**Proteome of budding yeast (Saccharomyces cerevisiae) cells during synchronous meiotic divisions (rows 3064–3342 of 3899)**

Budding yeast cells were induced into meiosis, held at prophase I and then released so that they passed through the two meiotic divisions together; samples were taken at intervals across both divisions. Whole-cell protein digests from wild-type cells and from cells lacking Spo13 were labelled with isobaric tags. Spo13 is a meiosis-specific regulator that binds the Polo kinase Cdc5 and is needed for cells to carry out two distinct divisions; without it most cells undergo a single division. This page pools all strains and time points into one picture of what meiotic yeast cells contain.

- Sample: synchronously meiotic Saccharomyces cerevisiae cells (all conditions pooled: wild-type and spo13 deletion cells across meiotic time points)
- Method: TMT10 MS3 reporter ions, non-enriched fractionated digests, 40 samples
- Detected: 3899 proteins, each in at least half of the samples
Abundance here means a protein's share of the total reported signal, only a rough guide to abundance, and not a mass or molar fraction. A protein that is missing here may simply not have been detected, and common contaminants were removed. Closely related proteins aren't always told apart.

KEL3 (Kelch repeat-containing protein 3): 10 ppm, seen in 36 of 40; POP2 (Poly(A) ribonuclease POP2): 10 ppm, seen in 36 of 40; OSW1 (Outer spore wall protein 1): 10 ppm, seen in 28 of 40; PCF11 (Protein PCF11): 10 ppm, seen in 38 of 40; SPT8 (SAGA complex subunit SPT8): 10 ppm; YGR126W (Uncharacterized protein YGR126W): 10 ppm, seen in 36 of 40; KKQ8 (Probable serine/threonine-protein kinase KKQ8): 10 ppm, seen in 39 of 40; GAL11 (Mediator of RNA polymerase II transcription subunit 15): 10 ppm; DUR1,2 (Urea amidolyase): 10 ppm; AVL9 (Late secretory pathway protein AVL9): 10 ppm; HOT1 (High-osmolarity-induced transcription protein 1): 10 ppm, seen in 30 of 40; ZDS1 (Protein ZDS1): 10 ppm, seen in 39 of 40; DFR1 (Dihydrofolate reductase): 10 ppm; TAF2 (Transcription initiation factor TFIID subunit 2): 10 ppm.
PET18 (Protein PET18): 10 ppm, seen in 20 of 40; UTP11 (U3 small nucleolar RNA-associated protein 11): 10 ppm; BOL1 (BolA-like protein 1): 10 ppm; RGR1 (Mediator of RNA polymerase II transcription subunit 14): 10 ppm; TMA16 (Translation machinery-associated protein 16): 10 ppm, seen in 20 of 40; RAD1 (DNA repair protein RAD1): 10 ppm, seen in 38 of 40; OPY2 (Protein OPY2): 10 ppm, seen in 30 of 40; VPS33 (Vacuolar protein sorting-associated protein 33): 10 ppm, seen in 29 of 40; YCS4 (Condensin complex subunit 1): 10 ppm, seen in 38 of 40; UBP12 (Ubiquitin carboxyl-terminal hydrolase 12): 10 ppm, seen in 39 of 40; GPN2 (GPN-loop GTPase 2): 10 ppm, seen in 37 of 40; BCP1 (Protein BCP1): 10 ppm, seen in 39 of 40; APL3 (AP-2 complex subunit alpha): 9.9 ppm, seen in 29 of 40; LSM8 (LSM2-LSM8 complex subunit LSM8): 9.9 ppm, seen in 38 of 40.
PRP11 (Pre-mRNA-splicing factor PRP11): 9.9 ppm, seen in 36 of 40; HRD3 (ERAD-associated E3 ubiquitin-protein ligase component HRD3): 9.9 ppm; SGO1 (Shugoshin): 9.8 ppm, seen in 38 of 40; YBR287W (Uncharacterized transporter YBR287W): 9.8 ppm; VPS53 (Vacuolar protein sorting-associated protein 53): 9.8 ppm; GTF1 (Glutamyl-tRNA(Gln) amidotransferase subunit F, mitochondrial): 9.8 ppm, seen in 38 of 40; YLR177W (Uncharacterized protein YLR177W): 9.8 ppm; MET3 (Sulfate adenylyltransferase): 9.8 ppm, seen in 30 of 40; SEN1 (Helicase SEN1): 9.8 ppm, seen in 29 of 40; EXO1 (Exodeoxyribonuclease 1): 9.7 ppm, seen in 39 of 40; FKS1 (1,3-beta-glucan synthase component FKS1): 9.7 ppm, seen in 37 of 40; HRT1 (RING-box protein HRT1): 9.7 ppm, seen in 39 of 40; SYF2 (Pre-mRNA-splicing factor SYF2): 9.7 ppm, seen in 30 of 40; PIK1 (Phosphatidylinositol 4-kinase PIK1): 9.7 ppm.
RPM2 (Ribonuclease P protein component, mitochondrial): 9.7 ppm, seen in 27 of 40; GAL4 (Regulatory protein GAL4): 9.7 ppm, seen in 31 of 40; GRS2 (Glycine--tRNA ligase 2): 9.6 ppm, seen in 28 of 40; TFB6 (General transcription and DNA repair factor IIH subunit TFB6): 9.6 ppm, seen in 36 of 40; GPC1 (Glycerophosphocholine acyltransferase 1): 9.6 ppm, seen in 30 of 40; CIS3 (Cell wall mannoprotein CIS3): 9.6 ppm; POA1 (ADP-ribose 1''-phosphate phosphatase): 9.6 ppm, seen in 39 of 40; PEA2 (Protein PEA2): 9.6 ppm, seen in 37 of 40; KSS1 (Mitogen-activated protein kinase KSS1): 9.6 ppm, seen in 35 of 40; MSS2 (Protein MSS2, mitochondrial): 9.6 ppm, seen in 30 of 40; MPP6 (M-phase phosphoprotein 6 homolog): 9.5 ppm; APC5 (Anaphase-promoting complex subunit 5): 9.5 ppm, seen in 36 of 40; PKH1 (Serine/threonine-protein kinase PKH1): 9.5 ppm; AAT1 (Aspartate aminotransferase, mitochondrial): 9.4 ppm, seen in 30 of 40.
SLM3 (Mitochondrial tRNA-specific 2-thiouridylase 1): 9.4 ppm, seen in 33 of 40; SLH1 (RQC trigger complex helicase SLH1): 9.4 ppm, seen in 30 of 40; POP1 (Ribonucleases P/MRP protein subunit POP1): 9.4 ppm; YPR063C (Uncharacterized protein YPR063C): 9.4 ppm; ARF3 (ADP-ribosylation factor 3): 9.4 ppm; HIR3 (Histone transcription regulator 3): 9.3 ppm, seen in 37 of 40; FMP45 (SUR7 family protein FMP45): 9.3 ppm; BUB1 (Spindle assembly checkpoint serine/threonine-protein kinase BUB1): 9.3 ppm, seen in 25 of 40; YLR126C (Putative glutamine amidotransferase YLR126C): 9.3 ppm; MBR1 (Mitochondrial biogenesis regulation protein 1): 9.2 ppm, seen in 38 of 40; SPC98 (Spindle pole body component SPC98): 9.2 ppm, seen in 39 of 40; ERG29 (Ergosterol biosynthesis protein 29): 9.2 ppm, seen in 39 of 40; JLP2 (Protein JLP2): 9.2 ppm, seen in 36 of 40; QRI7 (tRNA N6-adenosine threonylcarbamoyltransferase, mitochondrial): 9.2 ppm, seen in 39 of 40.
UTP6 (U3 small nucleolar RNA-associated protein 6): 9.2 ppm, seen in 39 of 40; NOP8 (60S ribosome subunit biogenesis protein NOP8): 9.2 ppm, seen in 38 of 40; HSK3 (DASH complex subunit HSK3): 9.1 ppm, seen in 38 of 40; CTM1 (Cytochrome c lysine N-methyltransferase 1): 9.1 ppm, seen in 30 of 40; AIF1 (Apoptosis-inducing factor 1): 9.1 ppm; DIF1 (Damage-regulated import facilitator 1): 9.1 ppm, seen in 37 of 40; CWC15 (Pre-mRNA-splicing factor CWC15): 9.1 ppm, seen in 36 of 40; SEC20 (Protein transport protein SEC20): 9.1 ppm, seen in 37 of 40; ERG1 (Squalene epoxidase ERG1): 9.1 ppm, seen in 35 of 40; YBL059W (Uncharacterized protein YBL059W): 9 ppm, seen in 30 of 40; AHC1 (Protein AHC1): 9 ppm, seen in 35 of 40; SNQ2 (Protein SNQ2): 9 ppm; RLF2 (Chromatin assembly factor 1 subunit A): 9 ppm; NVJ1 (Nucleus-vacuole junction protein 1): 9 ppm.
GCN5 (Histone acetyltransferase GCN5): 9 ppm; ENV10 (SRP-independent targeting protein 2): 8.9 ppm; BBP1 (Spindle pole component BBP1): 8.9 ppm, seen in 20 of 40; MCP2 (ABC1 family protein MCP2): 8.9 ppm, seen in 30 of 40; YSH1 (Endoribonuclease YSH1): 8.9 ppm; YIP1 (Protein transport protein YIP1): 8.9 ppm, seen in 30 of 40; FSH2 (Family of serine hydrolases 2): 8.8 ppm; SKY1 (Serine/threonine-protein kinase SKY1): 8.8 ppm; PKR1 (V-type ATPase assembly factor PKR1): 8.8 ppm, seen in 35 of 40; DPH2 (2-(3-amino-3-carboxypropyl)histidine synthase subunit 2): 8.7 ppm; SLO1 (SCOCO-like protein 1): 8.7 ppm; YSF3 (RDS3 complex subunit 10): 8.7 ppm; CLB1 (G2/mitotic-specific cyclin-1): 8.7 ppm, seen in 26 of 40; RPC11 (DNA-directed RNA polymerase III subunit RPC10): 8.7 ppm, seen in 28 of 40.
NNF2 (Protein NNF2): 8.7 ppm, seen in 30 of 40; SPO11 (Meiosis-specific protein SPO11): 8.7 ppm, seen in 38 of 40; GNT1 (Glucose N-acetyltransferase 1): 8.7 ppm, seen in 30 of 40; VPS52 (Vacuolar protein sorting-associated protein 52): 8.6 ppm, seen in 30 of 40; ATG2 (Autophagy-related protein 2): 8.6 ppm, seen in 37 of 40; TBS1 (Uncharacterized transcriptional regulatory protein TBS1): 8.6 ppm, seen in 20 of 40; PFS2 (Polyadenylation factor subunit 2): 8.5 ppm; PHO89 (Phosphate permease PHO89): 8.5 ppm, seen in 30 of 40; POL31 (DNA polymerase delta small subunit): 8.5 ppm; YOL075C (Uncharacterized ABC transporter ATP-binding protein/permease YOL075C): 8.5 ppm, seen in 29 of 40; TRM732 (tRNA (32-2'-O)-methyltransferase regulator TRM732): 8.4 ppm, seen in 29 of 40; YPL107W (UPF0651 protein YPL107W, mitochondrial): 8.4 ppm, seen in 24 of 40; TRM44 (tRNA (uracil-O(2)-)-methyltransferase): 8.3 ppm, seen in 30 of 40; SPC97 (Spindle pole body component SPC97): 8.3 ppm.
RCY1 (Recyclin-1): 8.3 ppm, seen in 38 of 40; FMP33 (Mitochondrial membrane protein FMP33): 8.3 ppm, seen in 29 of 40; HLJ1 (Protein HLJ1): 8.3 ppm, seen in 37 of 40; SFT2 (Protein transport protein SFT2): 8.3 ppm, seen in 38 of 40; DUS1 (tRNA-dihydrouridine(16/17) synthase [NAD(P)(+)]): 8.3 ppm; YDL114W (Uncharacterized oxidoreductase YDL114W): 8.2 ppm, seen in 29 of 40; PSR1 (Phosphatase PSR1): 8.2 ppm, seen in 32 of 40; YGK1 (5'-deoxynucleotidase YGK1): 8.2 ppm, seen in 39 of 40; BCH2 (Protein BCH2): 8.1 ppm, seen in 20 of 40; VPS25 (Vacuolar protein-sorting-associated protein 25): 8.1 ppm, seen in 30 of 40; RPC31 (DNA-directed RNA polymerase III subunit RPC7): 8.1 ppm, seen in 27 of 40; CDH1 (APC/C activator protein CDH1): 8.1 ppm, seen in 31 of 40; PPZ1 (Serine/threonine-protein phosphatase PP-Z1): 8.1 ppm; IRC25 (Proteasome chaperone 3): 8 ppm, seen in 33 of 40.
REV3 (DNA polymerase zeta catalytic subunit): 8 ppm, seen in 20 of 40; SET2 (Histone-lysine N-methyltransferase, H3 lysine-36 specific): 8 ppm, seen in 29 of 40; PEX6 (Peroxisomal ATPase PEX6): 8 ppm, seen in 30 of 40; DGK1 (CTP-dependent diacylglycerol kinase 1): 8 ppm; LRO1 (Phospholipid:diacylglycerol acyltransferase): 8 ppm, seen in 36 of 40; NDC80 (Kinetochore protein NDC80): 8 ppm, seen in 37 of 40; ELC1 (Elongin-C): 8 ppm, seen in 27 of 40; PET100 (Protein PET100, mitochondrial): 8 ppm; CFT2 (Cleavage factor two protein 2): 7.9 ppm, seen in 31 of 40; ARL3 (ADP-ribosylation factor-like protein 3): 7.9 ppm, seen in 30 of 40; SQS1 (Protein SQS1): 7.9 ppm, seen in 30 of 40; MOH1 (Protein yippee-like MOH1): 7.9 ppm, seen in 30 of 40; SIP5 (Protein SIP5): 7.9 ppm, seen in 39 of 40; AEP2 (ATPase expression protein 2, mitochondrial): 7.9 ppm, seen in 30 of 40.
PEX28 (Peroxisomal membrane protein PEX28): 7.9 ppm, seen in 36 of 40; CPR8 (Peptidyl-prolyl cis-trans isomerase CYP8): 7.9 ppm, seen in 29 of 40; PPE1 (Protein phosphatase methylesterase 1): 7.8 ppm; MRX10 (MIOREX complex component 10): 7.8 ppm, seen in 26 of 40; CUS2 (Cold sensitive U2 snRNA suppressor 2): 7.8 ppm; SCP1 (Transgelin): 7.8 ppm, seen in 33 of 40; VPS36 (Vacuolar protein-sorting-associated protein 36): 7.8 ppm; VSB1 (Vacuolar basic amino acid transporter VSB1): 7.8 ppm, seen in 34 of 40; FOL3 (Dihydrofolate synthetase): 7.8 ppm, seen in 26 of 40; THI7 (Thiamine transporter): 7.8 ppm, seen in 20 of 40; YPT53 (GTP-binding protein YPT53): 7.8 ppm, seen in 39 of 40; TRM7 (tRNA (cytidine(32)/guanosine(34)-2'-O)-methyltransferase): 7.8 ppm, seen in 31 of 40; YBR071W (Uncharacterized protein YBR071W): 7.8 ppm, seen in 33 of 40; YDL157C (Uncharacterized protein YDL157C, mitochondrial): 7.8 ppm.
LCP5 (U3 small nucleolar ribonucleoprotein protein LCP5): 7.7 ppm, seen in 27 of 40; ESF2 (Pre-rRNA-processing protein ESF2): 7.7 ppm, seen in 30 of 40; CDC8 (Thymidylate kinase): 7.7 ppm, seen in 36 of 40; SPT20 (SAGA complex subunit SPT20): 7.7 ppm, seen in 37 of 40; PRP28 (Pre-mRNA-splicing ATP-dependent RNA helicase PRP28): 7.7 ppm; PRP21 (Pre-mRNA-splicing factor PRP21): 7.7 ppm, seen in 30 of 40; POL5 (rDNA transcriptional regulator POL5): 7.7 ppm, seen in 30 of 40; UTP14 (U3 small nucleolar RNA-associated protein 14): 7.7 ppm, seen in 30 of 40; ASE1 (Anaphase spindle elongation protein): 7.6 ppm, seen in 36 of 40; YOL024W (Putative uncharacterized protein YOL024W): 7.6 ppm, seen in 37 of 40; RPH1 (DNA damage-responsive transcriptional repressor RPH1): 7.6 ppm, seen in 33 of 40; NGL1 (RNA exonuclease NGL1): 7.5 ppm, seen in 29 of 40; LGE1 (Transcriptional regulatory protein LGE1): 7.5 ppm, seen in 36 of 40; ECM32 (Putative ATP-dependent RNA helicase ECM32): 7.5 ppm.
YHC1 (U1 small nuclear ribonucleoprotein C): 7.5 ppm, seen in 33 of 40; GLY1 (Low specificity L-threonine aldolase): 7.5 ppm; ITC1 (Imitation switch two complex protein 1): 7.5 ppm, seen in 30 of 40; IRC22 (Increased recombination centers protein 22): 7.5 ppm, seen in 25 of 40; RTG3 (Retrograde regulation protein 3): 7.5 ppm; MLH1 (DNA mismatch repair protein MLH1): 7.5 ppm, seen in 30 of 40; HOF1 (Cytokinesis protein 2): 7.5 ppm, seen in 25 of 40; LST8 (Target of rapamycin complex subunit LST8): 7.4 ppm, seen in 37 of 40; SOV1 (Protein SOV1, mitochondrial): 7.4 ppm, seen in 23 of 40; SGF29 (SAGA complex subunit SGF29): 7.4 ppm, seen in 38 of 40; MOT3 (Transcriptional activator/repressor MOT3): 7.4 ppm, seen in 30 of 40; HPM1 (Histidine protein methyltransferase 1): 7.4 ppm, seen in 39 of 40; PEP12 (Syntaxin PEP12): 7.4 ppm; USE1 (Protein transport protein USE1): 7.3 ppm, seen in 28 of 40.
DAD1 (DASH complex subunit DAD1): 7.3 ppm, seen in 37 of 40; RMT2 (Protein arginine N-methyltransferase 2): 7.3 ppm; AVO1 (Target of rapamycin complex 2 subunit AVO1): 7.3 ppm, seen in 30 of 40; VHS2 (Protein VHS2): 7.3 ppm, seen in 35 of 40; FRQ1 (Calcium-binding protein NCS-1): 7.3 ppm, seen in 33 of 40; TLG2 (t-SNARE affecting a late Golgi compartment protein 2): 7.3 ppm, seen in 32 of 40; STP22 (Suppressor protein STP22 of temperature-sensitive alpha-factor receptor and arginine permease): 7.2 ppm; BUD32 (EKC/KEOPS complex subunit BUD32): 7.1 ppm, seen in 20 of 40; KRE9 (Cell wall synthesis protein KRE9): 7.1 ppm, seen in 36 of 40; IML1 (Vacuolar membrane-associated protein IML1): 7.1 ppm, seen in 29 of 40; KAP114 (Importin subunit beta-5): 7.1 ppm; FAR10 (Factor arrest protein 10): 7.1 ppm, seen in 32 of 40; ECM15 (UPF0045 protein ECM15): 7.1 ppm, seen in 30 of 40; CHS6 (Chitin biosynthesis protein CHS6): 7.1 ppm, seen in 38 of 40.
KIP2 (Kinesin-like protein KIP2): 7 ppm, seen in 30 of 40; PEX15 (Peroxisomal membrane protein PEX15): 6.9 ppm, seen in 35 of 40; SAY1 (Steryl acetyl hydrolase 1): 6.9 ppm, seen in 37 of 40; SAP30 (Transcriptional regulatory protein SAP30): 6.9 ppm, seen in 39 of 40; ATG33 (Autophagy-related protein 33): 6.9 ppm, seen in 20 of 40; ICE2 (Protein ICE2): 6.9 ppm, seen in 24 of 40; PHO4 (Phosphate system positive regulatory protein PHO4): 6.9 ppm, seen in 20 of 40; IMP4 (U3 small nucleolar ribonucleoprotein protein IMP4): 6.9 ppm, seen in 30 of 40; SLU7 (Pre-mRNA-splicing factor SLU7): 6.9 ppm, seen in 27 of 40; SAM35 (Sorting assembly machinery 35 kDa subunit): 6.9 ppm; LAC1 (Ceramide synthase LAC1): 6.9 ppm, seen in 30 of 40; PKP2 ([Pyruvate dehydrogenase (acetyl-transferring)] kinase 2, mitochondrial): 6.8 ppm, seen in 30 of 40; SSY5 (SPS-sensor serine protease component SSY5): 6.8 ppm, seen in 30 of 40; ACM1 (APC/C-CDH1 modulator 1): 6.8 ppm, seen in 36 of 40.
RRD1 (Serine/threonine-protein phosphatase 2A activator 1): 6.8 ppm, seen in 33 of 40; ADA2 (SAGA complex subunit ADA2): 6.8 ppm, seen in 32 of 40; LAM5 (Membrane-anchored lipid-binding protein LAM5): 6.8 ppm, seen in 37 of 40; RTT10 (tRNA (34-2'-O)-methyltransferase regulator RTT10): 6.7 ppm; PUN1 (Protein PUN1): 6.7 ppm, seen in 30 of 40; FAU1 (5-formyltetrahydrofolate cyclo-ligase): 6.7 ppm, seen in 39 of 40; ELM1 (Serine/threonine-protein kinase ELM1): 6.7 ppm, seen in 35 of 40; CTO1 (Cold tolerance protein 1): 6.7 ppm, seen in 32 of 40; YLR307C-A (Uncharacterized protein YLR307C-A): 6.7 ppm, seen in 28 of 40; COQ10 (Coenzyme Q-binding protein COQ10, mitochondrial): 6.7 ppm, seen in 30 of 40; MRM1 (rRNA methyltransferase 1, mitochondrial): 6.7 ppm, seen in 39 of 40; ACF4 (Assembly-complementing factor 4): 6.7 ppm, seen in 30 of 40; RGA2 (Rho-type GTPase-activating protein 2): 6.7 ppm, seen in 31 of 40; PNS1 (Protein PNS1): 6.7 ppm, seen in 27 of 40.
VAM3 (Syntaxin VAM3): 6.7 ppm, seen in 30 of 40; SGD1 (Suppressor of glycerol defect protein 1): 6.6 ppm, seen in 36 of 40; TSR2 (Pre-rRNA-processing protein TSR2): 6.6 ppm, seen in 31 of 40; BPH1 (Beige protein homolog 1): 6.6 ppm, seen in 26 of 40; YKR078W (Uncharacterized protein YKR078W): 6.6 ppm, seen in 21 of 40; PSY4 (Serine/threonine-protein phosphatase 4 regulatory subunit 2): 6.6 ppm, seen in 30 of 40; DCC1 (Sister chromatid cohesion protein DCC1): 6.5 ppm, seen in 39 of 40; PDC2 (Protein PDC2): 6.5 ppm, seen in 21 of 40; SPO16 (Sporulation-specific protein 16): 6.5 ppm, seen in 36 of 40; DYN1 (Dynein heavy chain, cytoplasmic): 6.5 ppm, seen in 20 of 40; TAF3 (Transcription initiation factor TFIID subunit 3): 6.5 ppm, seen in 37 of 40; ATG29 (Autophagy-related protein 29): 6.5 ppm, seen in 30 of 40; ANR2 (Uncharacterized protein ANR2): 6.5 ppm, seen in 39 of 40; RTC1 (Restriction of telomere capping protein 1): 6.5 ppm.
ECM31 (3-methyl-2-oxobutanoate hydroxymethyltransferase): 6.5 ppm; USA1 (U1 SNP1-associating protein 1): 6.5 ppm, seen in 38 of 40; UTP18 (U3 small nucleolar RNA-associated protein 18): 6.4 ppm, seen in 39 of 40; SKI7 (Superkiller protein 7): 6.4 ppm, seen in 30 of 40; RAD10 (DNA repair protein RAD10): 6.4 ppm, seen in 30 of 40; SEC15 (Exocyst complex component SEC15): 6.4 ppm, seen in 30 of 40; ULP1 (Ubiquitin-like-specific protease 1): 6.4 ppm; SEI1 (Seipin): 6.4 ppm, seen in 34 of 40; YPR022C (Zinc finger protein YPR022C): 6.4 ppm, seen in 30 of 40; YTH1 (mRNA 3'-end-processing protein YTH1): 6.4 ppm, seen in 30 of 40; CSG2 (Mannosyl phosphorylinositol ceramide synthase regulatory protein CSG2): 6.3 ppm, seen in 23 of 40; TUL1 (Transmembrane E3 ubiquitin-protein ligase 1): 6.3 ppm; AVT7 (Vacuolar amino acid transporter 7): 6.3 ppm, seen in 20 of 40; YCL021W-A (Putative uncharacterized protein YCL021W-A): 6.3 ppm, seen in 28 of 40.
VPS51 (Vacuolar protein sorting-associated protein 51): 6.3 ppm, seen in 39 of 40; VPS72 (Vacuolar protein sorting-associated protein 72): 6.3 ppm, seen in 30 of 40; RHO4 (GTP-binding protein RHO4): 6.2 ppm, seen in 30 of 40; YHR112C (Uncharacterized trans-sulfuration enzyme YHR112C): 6.2 ppm, seen in 20 of 40; FHL1 (Pre-rRNA-processing protein FHL1): 6.2 ppm, seen in 36 of 40; ZRC1 (Vacuolar zinc transporter ZRC1): 6.2 ppm, seen in 20 of 40; NCS6 (Cytoplasmic tRNA 2-thiolation protein 1): 6.2 ppm, seen in 30 of 40; PPH3 (Serine/threonine-protein phosphatase 4 catalytic subunit): 6.2 ppm, seen in 30 of 40; NCA3 (Beta-glucosidase-like protein NCA3, mitochondrial): 6.2 ppm, seen in 32 of 40; SPB4 (ATP-dependent rRNA helicase SPB4): 6.2 ppm, seen in 34 of 40; TAT1 (Valine/tyrosine/tryptophan amino-acid permease 1): 6.1 ppm, seen in 30 of 40; DRN1 (CWF19-like protein DRN1): 6.1 ppm, seen in 34 of 40; SYN8 (Syntaxin-8): 6.1 ppm, seen in 30 of 40; PRY1 (Protein PRY1): 6.1 ppm, seen in 32 of 40.
DUF1 (DUB-associated factor 1): 6.1 ppm; SMA1 (Spore membrane assembly protein 1): 6.1 ppm, seen in 36 of 40; TFC6 (Transcription factor tau 91 kDa subunit): 6.1 ppm, seen in 31 of 40; RGD2 (Rho-GTPase-activating protein RGD2): 6.1 ppm; RPC17 (DNA-directed RNA polymerase III subunit RPC9): 6 ppm, seen in 38 of 40; YKR011C (Uncharacterized protein YKR011C): 6 ppm, seen in 38 of 40; PET309 (Mitochondrial COX1 translation regulator PET309): 6 ppm, seen in 20 of 40; PEX1 (Peroxisomal ATPase PEX1): 6 ppm, seen in 26 of 40; USV1 (Nutrient and stress factor 1): 6 ppm, seen in 30 of 40; PXL1 (Paxillin-like protein 1): 6 ppm, seen in 32 of 40; TRS65 (Trafficking protein particle complex II-specific subunit 65): 6 ppm, seen in 38 of 40; SKO1 (CRE-binding bZIP protein SKO1): 6 ppm; DPH6 (Diphthine--ammonia ligase): 6 ppm.